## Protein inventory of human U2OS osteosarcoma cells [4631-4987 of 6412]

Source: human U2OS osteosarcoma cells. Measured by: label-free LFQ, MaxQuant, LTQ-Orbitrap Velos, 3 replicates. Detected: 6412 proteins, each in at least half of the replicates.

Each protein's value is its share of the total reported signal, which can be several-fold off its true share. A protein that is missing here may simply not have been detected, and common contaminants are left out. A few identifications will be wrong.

PDCD10	17 ppm
GFPT2	17 ppm
REXO4	17 ppm
RAB27A	17 ppm
SUPT7L	17 ppm
ZFYVE21	17 ppm
SETD2	17 ppm
ACADSB	17 ppm
RIDA	17 ppm
DTNB	17 ppm
ZFC3H1	17 ppm
LRRC57	17 ppm
KIF18B	17 ppm, seen in 2 of 3
MRPL2	17 ppm
GPATCH1	17 ppm
CLASRP	17 ppm, seen in 2 of 3
NSD2	17 ppm
TTI1	17 ppm
PTGR3	17 ppm
FKBP9	17 ppm
RTN1	17 ppm
SCARB1	17 ppm
NBN	17 ppm
SERPINE1	17 ppm
YIPF5	17 ppm
TCF3	17 ppm
CTDSPL2	17 ppm
MAP3K7	17 ppm
ASCC1	17 ppm
ARHGEF18	17 ppm
RNASEH2C	17 ppm
CDK8	17 ppm
STOM	17 ppm
YEATS4	17 ppm
PPAN	17 ppm
TTL	17 ppm
RAD23A	17 ppm
TEX264	17 ppm
UBE2A	17 ppm, seen in 2 of 3
CNNM3	17 ppm
GPN3	17 ppm
ORMDL2	17 ppm
GGCX	17 ppm
RIN1	17 ppm
EVI5L	17 ppm, seen in 2 of 3
HTRA2	17 ppm
SMIM20	17 ppm, seen in 2 of 3
CCDC86	17 ppm
CDK5RAP2	17 ppm
PAN2	17 ppm
RUFY3	17 ppm
SSH3	17 ppm
ARID4A	17 ppm
INPP5A	17 ppm
MLYCD	17 ppm
VPS13B	17 ppm, seen in 2 of 3
AP1S2	17 ppm
MTCL2	17 ppm
JUND	17 ppm
USP54	17 ppm
SLC27A1	17 ppm
ITM2C	17 ppm
MED9	17 ppm
PATJ	17 ppm
RXRB	17 ppm
GSK3A	17 ppm
TIMM29	17 ppm
TAB2	17 ppm
GMPR2	17 ppm
WIZ	17 ppm
FARP2	17 ppm
ARFGEF3	17 ppm
USE1	17 ppm
DIP2B	17 ppm
MTIF3	16 ppm
FAM111A	16 ppm, seen in 2 of 3
RPUSD2	16 ppm
TMBIM1	16 ppm, seen in 2 of 3
CWC15	16 ppm
ISG15	16 ppm
RABEPK	16 ppm
TSEN2	16 ppm
B4DUE0 Tetratricopeptide repeat protein 38	16 ppm
CEP85	16 ppm
TTC21B	16 ppm
CHMP7	16 ppm
PTPRS	16 ppm
TSC1	16 ppm
UNC119	16 ppm
VPS39	16 ppm
ATP5MJ	16 ppm
HMG20A	16 ppm
TDP2	16 ppm
PNPLA8	16 ppm
AGPAT5	16 ppm
FBXL12	16 ppm
VPS52	16 ppm
TGFB1I1	16 ppm
NLRX1	16 ppm
SDSL	16 ppm
UBASH3B	16 ppm
SPEN	16 ppm
DYNC2H1	16 ppm
RTCA	16 ppm
LYPLAL1	16 ppm
FOXRED2	16 ppm
EIF4ENIF1	16 ppm
OXNAD1	16 ppm
PCCB	16 ppm
RBM47	16 ppm
TMEM68	16 ppm, seen in 2 of 3
BABAM1	16 ppm
B4DL54 cDNA FLJ59570, highly similar to Protein farnesyltransferase subunit beta (EC 2.5.1.58)	16 ppm, seen in 2 of 3
ARRB2	16 ppm
EXOC6	16 ppm
PIGO	16 ppm
SPAG7	16 ppm
KCTD9	16 ppm
SAR1B	16 ppm
RETSAT	16 ppm
VLDLR	16 ppm
RIGI	16 ppm
SLC25A17	16 ppm
ARHGEF16	16 ppm, seen in 2 of 3
WDSUB1	16 ppm
VPS26B	16 ppm
CBL	16 ppm
DENND4A	16 ppm
NEPRO	16 ppm
IFT52	16 ppm, seen in 2 of 3
GATAD2A	16 ppm
GOLGA5	16 ppm
DHX35	16 ppm
DSN1	16 ppm
C17orf75	16 ppm
CARMIL1	16 ppm
USP19	16 ppm
CASP6	16 ppm
FAM98C	16 ppm
IQSEC1	16 ppm
FCHO2	16 ppm
STRN4	16 ppm
PCNT	16 ppm
CTSL	16 ppm
COG8	16 ppm
UBXN4	16 ppm
GFER	16 ppm
MAPDA	16 ppm
TIMM17B	15 ppm
FITM2	15 ppm
MRTFA	15 ppm, seen in 2 of 3
CSNK1G1	15 ppm, seen in 2 of 3
SGF29	15 ppm
PARP12	15 ppm
RNF214	15 ppm
RCOR3	15 ppm, seen in 2 of 3
SOX9/SOX10	15 ppm, seen in 2 of 3
CLIC2	15 ppm
GM2A	15 ppm
ADAM9	15 ppm
TULP3	15 ppm
RAB3D	15 ppm
SLX9	15 ppm
GOSR2	15 ppm, seen in 2 of 3
SAP30	15 ppm
ZC2HC1A	15 ppm, seen in 2 of 3
ZFP91	15 ppm
KCTD14	15 ppm, seen in 2 of 3
POLR1D	15 ppm, seen in 2 of 3
THTPA	15 ppm
SPDL1	15 ppm
NEU1	15 ppm
MTERF3	15 ppm
SIK3	15 ppm, seen in 2 of 3
TRAPPC13	15 ppm
DNPH1	15 ppm
CDIPT	15 ppm
UGT8	15 ppm
ARHGEF10	15 ppm
SETD1A	15 ppm
NDUFB11	15 ppm, seen in 2 of 3
SLC35F6	15 ppm, seen in 2 of 3
AMZ2	15 ppm
TBC1D2B	15 ppm
INTS5	15 ppm
MRPL22	15 ppm
ALS2	15 ppm
INTS11	15 ppm
HPS3	15 ppm
STAT6	15 ppm
TMCC1	15 ppm
LSR	15 ppm
ALMS1	15 ppm, seen in 2 of 3
UBR3	15 ppm
TPBG	15 ppm
COL4A2	15 ppm
BRI3BP	15 ppm
QTRT2	15 ppm
EARS2	15 ppm
ABHD16A	15 ppm
PPP6R2	15 ppm
KIFC1	15 ppm
INCENP	15 ppm
CCPG1	15 ppm
ESCO2	15 ppm
NDUFA2	15 ppm
ARHGAP11A/ARHGAP11B	15 ppm, seen in 2 of 3
NKAP	15 ppm
NKAPD1	15 ppm
IAH1	15 ppm
INTS2	15 ppm
OXR1	15 ppm
DPH2	15 ppm
TSEN54	15 ppm
HAUS1	15 ppm
GMEB2	15 ppm
PLEKHM2	15 ppm
CLK4	15 ppm
PRTFDC1	15 ppm
COL5A1	15 ppm
TAOK2	14 ppm
MICALL2	14 ppm
GDPD1	14 ppm
STK11	14 ppm
AGA	14 ppm
C19orf53	14 ppm, seen in 2 of 3
VRK3	14 ppm
ACBD7	14 ppm
DYNC2I2	14 ppm
ATP6V1F	14 ppm
SELENOT	14 ppm
SEMA3C	14 ppm
APAF1	14 ppm
UTP23	14 ppm, seen in 2 of 3
CLP1	14 ppm
ANAPC10	14 ppm
COL6A1	14 ppm
RAD51C	14 ppm
P3H2	14 ppm
ALG3	14 ppm
CNTNAP1	14 ppm
MPC2	14 ppm
ATG101	14 ppm, seen in 2 of 3
CEP43	14 ppm
CA8	14 ppm
DENND4C	14 ppm
SERINC1	14 ppm
TRMT12	14 ppm
MID1IP1	14 ppm
COA6	14 ppm
CENPV	14 ppm
RIC8B	14 ppm, seen in 2 of 3
KDM6A	14 ppm
AGO3	14 ppm
AKAP1	14 ppm
NUDT16	14 ppm
FBXO17	14 ppm, seen in 2 of 3
ATP2C1	14 ppm
PKMYT1	14 ppm
TACC2	14 ppm
DAAM1	14 ppm
TXNDC15	14 ppm
TSC2	14 ppm
GOLGA7	14 ppm
ERCC6	14 ppm
SRCAP	14 ppm
ODF2	14 ppm
POLR2J/POLR2J2/POLR2J3	14 ppm
MMAB	14 ppm
CUTC	14 ppm
EOGT	14 ppm
FXN	14 ppm
TRAPPC1	14 ppm
CCDC186	14 ppm
MRPL43	14 ppm
CRELD1	14 ppm
FANCA	14 ppm
FOXM1	14 ppm, seen in 2 of 3
MTMR14	14 ppm
MLST8	14 ppm
SLMAP	14 ppm
DPP7	14 ppm
TBC1D1	14 ppm
CASP4	14 ppm
GYG1	14 ppm
NME3	14 ppm
MECP2	14 ppm
MARCKSL1	14 ppm
ZNF428	14 ppm
CHMP1A	14 ppm, seen in 2 of 3
RECQL5	14 ppm
CSGALNACT2	14 ppm
FAM83H	14 ppm
INO80B	14 ppm, seen in 2 of 3
HJURP	14 ppm
HYDIN	14 ppm, seen in 2 of 3
PRKCZ	14 ppm
GSE1	14 ppm
ARAP3	14 ppm
CHMP1B	14 ppm
PLCD3	14 ppm
PHF1	14 ppm
POMT2	14 ppm
SPATA20	13 ppm
TDRD7	13 ppm
CD2BP2	13 ppm
TUBGCP5	13 ppm
LLPH	13 ppm
ALKBH8	13 ppm
NMT2	13 ppm
BOLA3	13 ppm
C2orf49	13 ppm
XPO6	13 ppm
DPP8	13 ppm
TTPAL	13 ppm
COQ3	13 ppm
MAN1B1	13 ppm
COG1	13 ppm
RPP14	13 ppm, seen in 2 of 3
SHQ1	13 ppm
HAUS4	13 ppm
TLK1	13 ppm
POLR3GL	13 ppm, seen in 2 of 3
POLR3H	13 ppm, seen in 2 of 3
SHPRH	13 ppm
MAPKAPK5	13 ppm
NACC1	13 ppm
SCAMP2	13 ppm
BCKDK	13 ppm
MSRB2	13 ppm, seen in 2 of 3
KATNA1	13 ppm
PEAK1	13 ppm
OSBPL2	13 ppm
DNAJC16	13 ppm
MTMR10	13 ppm, seen in 2 of 3
RDH13	13 ppm
QTRT1	13 ppm
ABCB10	13 ppm
CENPH	13 ppm
COX6A1	13 ppm, seen in 2 of 3
TRMU	13 ppm
SAMD4B	13 ppm
CEP290	13 ppm
ZCCHC17	13 ppm, seen in 2 of 3
TXLNG	13 ppm
BRD3	13 ppm
MOCS3	13 ppm
RAB8B	13 ppm, seen in 2 of 3
BRD8	13 ppm
PDZD8	13 ppm
ZBTB21	13 ppm
KLHL42	13 ppm
PIK3CD	13 ppm
NDUFA3	13 ppm
TAMM41	13 ppm
ARFIP1	13 ppm
COMMD5	13 ppm